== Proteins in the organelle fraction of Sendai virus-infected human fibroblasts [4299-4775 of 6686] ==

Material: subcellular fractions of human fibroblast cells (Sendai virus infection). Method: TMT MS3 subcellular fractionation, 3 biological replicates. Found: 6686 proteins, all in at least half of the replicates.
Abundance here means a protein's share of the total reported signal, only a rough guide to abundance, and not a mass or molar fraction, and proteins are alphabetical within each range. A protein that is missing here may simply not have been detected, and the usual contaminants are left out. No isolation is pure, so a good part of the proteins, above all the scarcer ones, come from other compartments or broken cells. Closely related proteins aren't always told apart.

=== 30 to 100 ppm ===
gene,protein id,known location
AAGAB,Q6PD74,cytoplasm and cytosol
AAR2,Q9Y312,
AARSD1,Q9BTE6,cytoplasm
ABL1,P00519,cytoplasm and cytoskeleton
ACAD10,Q6JQN1,
ACAD8,Q9UKU7,mitochondrion
ACOT13,Q9NPJ3,cytoplasm and cytosol
ACP1,P24666,cytoplasm
ACSS2,Q9NR19,cytoplasm and cytosol
ACY1,Q03154,cytoplasm
ADAMTS4,O75173,secreted and extracellular space
ADGRA2,Q96PE1,cell membrane and cell projection
AGAP3,Q96P47,cytoplasm
AGPAT1,Q99943,endoplasmic reticulum
AKAP17A,Q02040,nucleus
AKAP8L,Q9ULX6,nucleus and pml body
ANAPC10,Q9UM13,
ANAPC4,Q9UJX5,nucleus
ANP32E,Q9BTT0,cytoplasm and nucleus
APBB1IP,Q7Z5R6,cell membrane and cell projection
APPL1,Q9UKG1,early endosome membrane and nucleus
ARPIN,Q7Z6K5,cell projection and lamellipodium
ASH2L,Q9UBL3,nucleus
ASS1,P00966,cytoplasm and cytosol
ATG4B,Q9Y4P1,cytoplasm and cytosol
ATP6V1F,Q16864,cytoplasmic vesicle and secretory vesicle
BABAM1,Q9NWV8,cytoplasm and nucleus
BABAM2,Q9NXR7,cytoplasm and nucleus
BCL9L,Q86UU0,nucleus
BLOC1S4,Q9NUP1,cytoplasm
BORCS5,Q969J3,lysosome
BRCA1,P38398,nucleus and chromosome
BRD1,O95696,nucleus and chromosome
BROX,Q5VW32,nucleus
BTBD2,Q9BX70,cytoplasm
C9orf78,Q9NZ63,nucleus and chromosome
CACTIN,Q8WUQ7,nucleus and cytoplasm
CASP1,P29466,cytoplasm and cell membrane
CAVIN2,O95810,cytoplasm and cytosol
CCDC86,Q9H6F5,nucleus and chromosome
CCN3,P48745,secreted and cytoplasm
CCP110,O43303,cytoplasm and cytoskeleton
CCSER2,Q9H7U1,cytoplasm and cytoskeleton
CD2BP2,O95400,cytoplasm and nucleus
CD320,Q9NPF0,cell membrane
CDC40,O60508,nucleus
CDH6,P55285,cell membrane
CDK4,P11802,cytoplasm and nucleus
CDR2,Q01850,
CDS2,O95674,endoplasmic reticulum
CERCAM,Q5T4B2,endoplasmic reticulum
CETN2,P41208,cytoplasm and cytoskeleton
CGGBP1,Q9UFW8,nucleus
CHCHD2P9,Q5T1J5,mitochondrion
CHD1L,Q86WJ1,nucleus and chromosome
CISD3,P0C7P0,mitochondrion
CIZ1,Q9ULV3,nucleus
CLEC11A,Q9Y240,cytoplasm and secreted
CLEC3B,P05452,secreted
CLN5,O75503,lysosome and membrane
CMAS,Q8NFW8,nucleus
CMC1,Q7Z7K0,mitochondrion
CMC2,Q9NRP2,mitochondrion
CNTRL,Q7Z7A1,cytoplasm and cytoskeleton
CNTROB,Q8N137,cytoplasm and cytoskeleton
COASY,Q13057,cytoplasm and mitochondrion
COIL,P38432,nucleus and cajal body
COL4A1,P02462,secreted and extracellular space
COPS8,Q99627,cytoplasm and nucleus
COQ9,O75208,mitochondrion
COX11,Q9Y6N1,mitochondrion
COX19,Q49B96,cytoplasm and cytosol
CPEB4,Q17RY0,cytoplasm and cell projection
CPSF3,Q9UKF6,nucleus
CRK,P46108,cytoplasm and cell membrane
CTBP1,Q13363,cytoplasm and nucleus
CTBP2,P56545,nucleus and synapse
CTPS2,Q9NRF8,
CTU2,Q2VPK5,cytoplasm
CWC27,Q6UX04,nucleus
CWF19L2,Q2TBE0,
CXorf38,Q8TB03,
CYLD,Q9NQC7,cytoplasm and perinuclear region
CYTH3,O43739,cytoplasm and cytosol
DCAF1,Q9Y4B6,cytoplasm and nucleus
DCAF7,P61962,cytoplasm and nucleus
DCPS,Q96C86,cytoplasm and nucleus
DCTN5,Q9BTE1,cytoplasm and cytoskeleton
DCUN1D1,Q96GG9,nucleus and cytoplasm
DDX19A,Q9NUU7,cytoplasm and nucleus
DDX31,Q9H8H2,nucleus and nucleolus
DDX39A,O00148,nucleus and cytoplasm
DDX49,Q9Y6V7,nucleus and nucleolus
DDX51,Q8N8A6,nucleus and nucleolus
DDX52,Q9Y2R4,nucleus and nucleolus
DDX60L,Q5H9U9,
DENND4A,Q7Z401,nucleus
DKK3,Q9UBP4,secreted
DNAJB2,P25686,cytoplasm and nucleus
DNAJC25,Q9H1X3,membrane
DNASE1L1,P49184,endoplasmic reticulum
DPCD,Q9BVM2,
DPF2,Q92785,nucleus and cytoplasm
DPY19L4,Q7Z388,membrane
DUS2,Q9NX74,cytoplasm and endoplasmic reticulum
DUS3L,Q96G46,
EED,O75530,nucleus and chromosome
EFEMP2,O95967,secreted and extracellular space
EHMT1,Q9H9B1,nucleus and chromosome
EIPR1,Q53HC9,Golgi
ELL,P55199,nucleus and cajal body
ELP4,Q96EB1,cytoplasm and nucleus
EMILIN2,Q9BXX0,secreted and extracellular space
EP300,Q09472,cytoplasm and nucleus
ERCC4,Q92889,nucleus and chromosome
ERCC6,Q03468,nucleus and chromosome
ESS2,Q96DF8,nucleus
EWSR1,Q01844,nucleus and cytoplasm
EXOSC2,Q13868,cytoplasm and nucleus
EXOSC9,Q06265,cytoplasm and nucleus
EXTL2,Q9UBQ6,endoplasmic reticulum and secreted
FABP3,P05413,cytoplasm
FAM107B,Q9H098,
FAM193B,Q96PV7,cytoplasm and nucleus
FAM3A,P98173,secreted
FARP2,O94887,
FBLIM1,Q8WUP2,cell junction and focal adhesion
FBXO30,Q8TB52,
FBXO38,Q6PIJ6,cytoplasm and cytosol
FBXO5,Q9UKT4,nucleus and cytoplasm
FHL3,Q13643,nucleus and cytoplasm
FIGNL1,Q6PIW4,nucleus and cytoplasm
FIP1L1,Q6UN15,nucleus
FIS1,Q9Y3D6,mitochondrion and peroxisome
FITM2,Q8N6M3,endoplasmic reticulum
FKBP5,Q13451,cytoplasm and nucleus
FLAD1,Q8NFF5,mitochondrion and cytoplasm
FOXRED1,Q96CU9,mitochondrion
FPGS,Q05932,mitochondrion and cytoplasm
FRS2,Q8WU20,endomembrane system
FTSJ1,Q9UET6,cytoplasm and nucleus
FUNDC2,Q9BWH2,mitochondrion and nucleus
FYN,P06241,cytoplasm and nucleus
FZD1,Q9UP38,cell membrane
GABARAPL2,P60520,cytoplasmic vesicle and autophagosome
GARRE1,O15063,cytoplasm and p-body
GATB,O75879,mitochondrion
GCAT,O75600,mitochondrion and nucleus
GDAP1,Q8TB36,mitochondrion and cytoplasm
GEMIN6,Q8WXD5,nucleus and nucleoplasm
GGA1,Q9UJY5,Golgi and endosome membrane
GGT7,Q9UJ14,membrane
GIGYF1,O75420,
GLI2,P10070,nucleus and cytoplasm
GLIPR2,Q9H4G4,Golgi
GMFB,P60983,
GNPNAT1,Q96EK6,Golgi and endosome membrane
GNPTG,Q9UJJ9,secreted and Golgi
GOLGA7,Q7Z5G4,Golgi
GPATCH4,Q5T3I0,
GPATCH8,Q9UKJ3,
GPR180,Q86V85,membrane
GPRASP2,Q96D09,
GPX1,P07203,cytoplasm and mitochondrion
GTF2H1,P32780,nucleus
GTF3C2,Q8WUA4,nucleus
GTF3C3,Q9Y5Q9,nucleus
H1-0,P07305,nucleus and chromosome
H2BC20P,Q6DN03,nucleus and chromosome
HACD1,B0YJ81,endoplasmic reticulum
HAGH,Q16775,mitochondrion and cytoplasm
HAUS5,O94927,cytoplasm and cytoskeleton
HAUS8,Q9BT25,cytoplasm and cytoskeleton
HDAC1,Q13547,nucleus
HDAC5,Q9UQL6,nucleus and cytoplasm
HECTD4,Q9Y4D8,membrane
HECW2,Q9P2P5,cytoplasm and cytoskeleton
HIF1AN,Q9NWT6,nucleus and cytoplasm
HINT2,Q9BX68,mitochondrion
HINT3,Q9NQE9,cytoplasm and nucleus
HMGN3,Q15651,nucleus
HOOK2,Q96ED9,cytoplasm and cytoskeleton
HPF1,Q9NWY4,chromosome and nucleus
HS1BP3,Q53T59,
HSCB,Q8IWL3,cytoplasm and mitochondrion
HSPB8,Q9UJY1,cytoplasm and nucleus
IBA57,Q5T440,mitochondrion
IDI1,Q13907,peroxisome
IFT122,Q9HBG6,cell projection and cilium
IFT172,Q9UG01,cell projection and cilium
IMPDH1,P20839,cytoplasm and nucleus
INPP4A,Q96PE3,early endosome membrane and recycling endosome membrane
INPP5B,P32019,cytoplasm and cytosol
INTS9,Q9NV88,nucleus and cytoplasm
IREB2,P48200,cytoplasm
IRS1,P35568,cytoplasm and nucleus
ISCA2,Q86U28,mitochondrion
ISOC2,Q96AB3,cytoplasm and nucleus
ITPR1,Q14643,endoplasmic reticulum and cytoplasmic vesicle
IVNS1ABP,Q9Y6Y0,cytoplasm and cytoskeleton
IWS1,Q96ST2,nucleus
JAM3,Q9BX67,cell membrane and cell junction
KATNA1,O75449,cytoplasm and midbody
KCMF1,Q9P0J7,cytoplasm and late endosome
KCTD9,Q7L273,
KDM1B,Q8NB78,nucleus and chromosome
KDM5A,P29375,nucleus and nucleolus
KIAA0586,Q9BVV6,cytoplasm and cytoskeleton
KIAA0930,Q6ICG6,
KIN,O60870,nucleus and cytoplasm
KRIT1,O00522,cytoplasm and cytoskeleton
LDAF1,Q96B96,endoplasmic reticulum and lipid droplet
LGALS3BP,Q08380,secreted and extracellular space
LIG4,P49917,nucleus
LIN7C,Q9NUP9,cell membrane and basolateral cell membrane
LIX1L,Q8IVB5,
LPXN,O60711,cytoplasm and cell junction
LRCH2,Q5VUJ6,
LRP12,Q9Y561,membrane and coated pit
LSM7,Q9UK45,nucleus
LTBP2,Q14767,secreted and extracellular space
LYSMD3,Q7Z3D4,cell membrane and Golgi
LZTFL1,Q9NQ48,cytoplasm
MANBA,O00462,lysosome
MAP3K4,Q9Y6R4,cytoplasm and perinuclear region
MAP3K6,O95382,
MARCHF5,Q9NX47,mitochondrion and endoplasmic reticulum
MAST2,Q6P0Q8,cytoplasm and cytoskeleton
MAST4,O15021,cytoplasm
MASTL,Q96GX5,cytoplasm and cytoskeleton
MCL1,Q07820,membrane and cytoplasm
MCUR1,Q96AQ8,mitochondrion
MED1,Q15648,nucleus
MED14,O60244,nucleus
METTL2A,Q96IZ6,cytoplasm
METTL3,Q86U44,nucleus and cytoplasm
MGMT,P16455,nucleus
MIS18BP1,Q6P0N0,nucleus and chromosome
MMGT1,Q8N4V1,endoplasmic reticulum and Golgi
MON1B,Q7L1V2,
MPC2,O95563,mitochondrion
MPHOSPH10,O00566,nucleus and nucleolus
MPHOSPH8,Q99549,nucleus and chromosome
MPV17,P39210,mitochondrion
MRM1,Q6IN84,mitochondrion
MRPL18,Q9H0U6,mitochondrion
MRPS33,Q9Y291,mitochondrion
MTARC2,Q969Z3,mitochondrion and peroxisome
MTFR1,Q15390,mitochondrion
NAGPA,Q9UK23,Golgi
NAXD,Q8IW45,mitochondrion
NCK1,P16333,cytoplasm and endoplasmic reticulum
NCK2,O43639,cytoplasm and endoplasmic reticulum
NCKAP5L,Q9HCH0,cytoplasm and cytoskeleton
NDUFAF5,Q5TEU4,mitochondrion
NDUFB4,O95168,mitochondrion
NELFA,Q9H3P2,nucleus
NELFCD,Q8IXH7,nucleus
NFIC,P08651,nucleus
NGLY1,Q96IV0,cytoplasm
NLRX1,Q86UT6,mitochondrion
NME3,Q13232,mitochondrion and cytoplasm
NOTCH1,P46531,cell membrane and late endosome membrane
NSA2,O95478,nucleus and nucleolus
NSMAF,Q92636,
NSRP1,Q9H0G5,nucleus
NTM,Q9P121,cell membrane
NUBP2,Q9Y5Y2,nucleus and cytoplasm
NUDT12,Q9BQG2,cytoplasm and peroxisome
NUP35,Q8NFH5,nucleus and nuclear pore complex
NUP37,Q8NFH4,chromosome and centromere
NUP42,O15504,nucleus and nuclear pore complex
OAS2,P29728,cytoplasm and perinuclear region
ORC3,Q9UBD5,nucleus and chromosome
PAK1IP1,Q9NWT1,nucleus and nucleolus
PCLAF,Q15004,nucleus and cytoplasm
PDCL,Q13371,cell projection and cilium
PDE4DIP,Q5VU43,Golgi and cytoplasm
PDRG1,Q9NUG6,cytoplasm
PELP1,Q8IZL8,nucleus and nucleolus
PHACTR2,O75167,membrane
PHAX,Q9H814,nucleus and nucleoplasm
PHF14,O94880,nucleus and chromosome
PHF2,O75151,nucleus and nucleolus
PHF6,Q8IWS0,nucleus and nucleolus
PIK3CD,O00329,cytoplasm
PIP4P1,Q86T03,late endosome membrane and lysosome
PIP5K1C,O60331,cell membrane and endomembrane system
PKP4,Q99569,cell junction and desmosome
PLEKHF2,Q9H8W4,early endosome membrane and endoplasmic reticulum
PLEKHM1,Q9Y4G2,autolysosome membrane and endosome membrane
PLEKHM2,Q8IWE5,cytoplasm and lysosome
PLGRKT,Q9HBL7,cell membrane
PLSCR1,O15162,cell membrane and nucleus
PMVK,Q15126,cytoplasm and cytosol
PNPLA8,Q9NP80,endoplasmic reticulum and mitochondrion
POLR1C,O15160,nucleus and nucleolus
POLR1E,Q9GZS1,nucleus and nucleolus
POM121,Q96HA1,nucleus and nuclear pore complex
PPIG,Q13427,nucleus
PPIH,O43447,nucleus and cytoplasm
PPIP5K1,Q6PFW1,cytoplasm and cytosol
PPM1F,P49593,
PPP1R8,Q12972,nucleus and cytoplasm
PPP2R5C,Q13362,nucleus and chromosome
PQBP1,O60828,nucleus and cytoplasmic granule
PRKAB2,O43741,
PRKACA,P17612,cytoplasm and cell membrane
PRKCB,P05771,cytoplasm and nucleus
PRPF38B,Q5VTL8,nucleus
PRR5L,Q6MZQ0,
PRXL2C,Q7RTV5,
PTEN,P60484,cytoplasm and nucleus
PTPA,Q15257,cytoplasm and nucleus
PTPRA,P18433,cell membrane and cell junction
RABAC1,Q9UI14,cell membrane and cytoplasm
RAD18,Q9NS91,nucleus and cytoplasm
RAD23A,P54725,nucleus
RAD54B,Q9Y620,nucleus
RALBP1,Q15311,cell membrane and cytoplasm
RBM15B,Q8NDT2,nucleus and nucleoplasm
RBM5,P52756,nucleus
RBPJ,Q06330,nucleus and cytoplasm
RBPMS,Q93062,nucleus and cytoplasm
RCL1,Q9Y2P8,nucleus and nucleolus
REEP4,Q9H6H4,endoplasmic reticulum
RELB,Q01201,nucleus and cytoplasm
REXO4,Q9GZR2,nucleus and nucleolus
RGS10,O43665,cytoplasm and cytosol
RGS19,P49795,membrane
RNF121,Q9H920,endoplasmic reticulum
RNF31,Q96EP0,cytoplasm
RNGTT,O60942,nucleus
RPA3,P35244,nucleus
RPIA,P49247,
RPP30,P78346,nucleus and nucleolus
RRP15,Q9Y3B9,
RRP8,O43159,nucleus and nucleolus
RSPRY1,Q96DX4,secreted
RWDD1,Q9H446,
SARAF,Q96BY9,endoplasmic reticulum
SAYSD1,Q9NPB0,endoplasmic reticulum and cytoplasmic vesicle membrane
SCAF4,O95104,nucleus
SCAMP2,O15127,Golgi and recycling endosome membrane
SCAP,Q12770,endoplasmic reticulum and Golgi
SCD5,Q86SK9,endoplasmic reticulum
SCLT1,Q96NL6,cytoplasm and cytoskeleton
SDC1,P18827,membrane and secreted
SDHAF2,Q9NX18,mitochondrion
SEC22A,Q96IW7,endoplasmic reticulum
SELENOM,Q8WWX9,cytoplasm and perinuclear region
SENP6,Q9GZR1,nucleus
SETDB1,Q15047,nucleus and cytoplasm
SGCD,Q92629,cell membrane and sarcolemma
SGPP1,Q9BX95,endoplasmic reticulum and cell membrane
SH3D19,Q5HYK7,cytoplasm and nucleus
SHFL,Q9NUL5,cytoplasm and nucleus
SIK3,Q9Y2K2,cytoplasm
SIRT2,Q8IXJ6,nucleus and cytoplasm
SLC15A4,Q8N697,lysosome and endosome membrane
SLC20A1,Q8WUM9,cell membrane
SLC2A3,P11169,cell membrane and perikaryon
SLC30A5,Q8TAD4,Golgi and cytoplasmic vesicle
SLC39A7,Q92504,endoplasmic reticulum and Golgi
SLC7A11,Q9UPY5,cell membrane and cell projection
SLC7A2,P52569,cell membrane
SLC9A6,Q92581,endosome membrane and recycling endosome membrane
SLU7,O95391,nucleus and cytoplasm
SMARCAL1,Q9NZC9,nucleus
SMARCD2,Q92925,nucleus
SMYD3,Q9H7B4,cytoplasm and nucleus
SNF8,Q96H20,cytoplasm and endosome membrane
SNRNP27,Q8WVK2,nucleus
SNRPB2,P08579,nucleus
SNX11,Q9Y5W9,cell membrane and endosome
SP100,P23497,nucleus and pml body
SPCS1,Q9Y6A9,endoplasmic reticulum
SPG11,Q96JI7,cytoplasm and cytosol
SPIN1,Q9Y657,nucleus and nucleolus
SPIRE1,Q08AE8,cytoplasm and cytoskeleton
SRA1,Q9HD15,nucleus and cytoplasm
SRBD1,Q8N5C6,
SRFBP1,Q8NEF9,cytoplasm and perinuclear region
SRSF10,O75494,nucleus and cytoplasm
STAMBP,O95630,nucleus and membrane
STARD7,Q9NQZ5,mitochondrion
STEEP1,Q9H5V9,cytoplasm and endoplasmic reticulum
STX17,P56962,endoplasmic reticulum and smooth endoplasmic reticulum membrane
STXBP4,Q6ZWJ1,cytoplasm
SUN1,O94901,nucleus
SUOX,P51687,mitochondrion
SURF6,O75683,nucleus and nucleoplasm
SYNJ2BP,P57105,mitochondrion
SYTL2,Q9HCH5,cytoplasm and cell membrane
TAF6,P49848,nucleus
TAF7,Q15545,nucleus
TANGO6,Q9C0B7,membrane
TAPBP,O15533,endoplasmic reticulum
TARBP2,Q15633,cytoplasm and perinuclear region
TBC1D17,Q9HA65,cytoplasmic vesicle and autophagosome
TDP1,Q9NUW8,nucleus and cytoplasm
TFCP2,Q12800,nucleus
THG1L,Q9NWX6,cytoplasm and mitochondrion
THOC5,Q13769,nucleus and cytoplasm
TIMM22,Q9Y584,mitochondrion
TIMM8A,O60220,mitochondrion
TMEM128,Q5BJH2,membrane
TMEM181,Q9P2C4,membrane
TMEM209,Q96SK2,membrane and nucleus
TMEM237,Q96Q45,membrane and cell projection
TMEM65,Q6PI78,cell membrane and mitochondrion
TMT1A,Q9H8H3,lipid droplet and endoplasmic reticulum
TNFAIP1,Q13829,cytoplasm and nucleus
TOMM6,Q96B49,mitochondrion
TOP3A,Q13472,mitochondrion
TOR3A,Q9H497,cytoplasm and endoplasmic reticulum
TOX4,O94842,nucleus and chromosome
TRAPPC13,A5PLN9,
TRIM22,Q8IYM9,cytoplasm and nucleus
TRIM24,O15164,nucleus and cytoplasm
TRIM33,Q9UPN9,nucleus
TRMT5,Q32P41,mitochondrion and nucleus
TSN,Q15631,cytoplasm and nucleus
TSR3,Q9UJK0,cytoplasm
TTC21B,Q7Z4L5,cytoplasm and cytoskeleton
TTC28,Q96AY4,cytoplasm and cytoskeleton
TTI1,O43156,cytoplasm
TTYH3,Q9C0H2,cell membrane
TXNDC15,Q96J42,cell projection and cilium membrane
TXNL4A,P83876,nucleus
UBA3,Q8TBC4,
UBA7,P41226,cytoplasm and nucleus
UBE2J2,Q8N2K1,endoplasmic reticulum
UBXN7,O94888,nucleus
UGCG,Q16739,Golgi
UNC119B,A6NIH7,cell projection and cilium
UNC5B,Q8IZJ1,cell membrane and membrane raft
USP11,P51784,nucleus and cytoplasm
USP36,Q9P275,nucleus and nucleolus
UXT,Q9UBK9,cytoplasm and nucleus
VAMP3,Q15836,early endosome membrane and recycling endosome membrane
VMA12,Q8N511,cytoplasmic vesicle and copi-coated vesicle membrane
VMA22,Q96NT0,endosome and lysosome
VPS54,Q9P1Q0,Golgi and membrane
WASF1,Q92558,cytoplasm and cytoskeleton
WBP2,Q969T9,cytoplasm and nucleus
WDR12,Q9GZL7,nucleus and nucleolus
WDR20,Q8TBZ3,cytoplasm and nucleus
WDR24,Q96S15,lysosome
WDR33,Q9C0J8,nucleus
WDR41,Q9HAD4,cytoplasm
WDR45,Q9Y484,preautophagosomal structure and cytoplasm
WDR46,O15213,nucleus and nucleolus
WDR6,Q9NNW5,cytoplasm
WDR74,Q6RFH5,nucleus and nucleolus
WDR91,A4D1P6,early endosome membrane and late endosome membrane
WIPF1,O43516,cytoplasmic vesicle and cytoplasm
WWC2,Q6AWC2,cytoplasm and cytosol
WWP1,Q9H0M0,cytoplasm and cell membrane
XPNPEP3,Q9NQH7,mitochondrion and cytoplasm
XPR1,Q9UBH6,cell membrane
YEATS2,Q9ULM3,nucleus
YIF1B,Q5BJH7,endoplasmic reticulum and Golgi
YTHDC1,Q96MU7,nucleus
YY1,P25490,nucleus
ZBTB38,Q8NAP3,nucleus and chromosome
ZEB1,P37275,nucleus
ZEB2,O60315,nucleus and chromosome
ZFHX3,Q15911,nucleus and cytoplasm
ZFP36L1,Q07352,nucleus and cytoplasm
ZFYVE26,Q68DK2,cytoplasm and cytoskeleton
ZMAT2,Q96NC0,nucleus
ZMIZ1,Q9ULJ6,nucleus and nucleoplasm
ZMYM3,Q14202,nucleus
ZNF207,O43670,nucleus and chromosome
ZNF532,Q9HCE3,nucleus
ZNF644,Q9H582,nucleus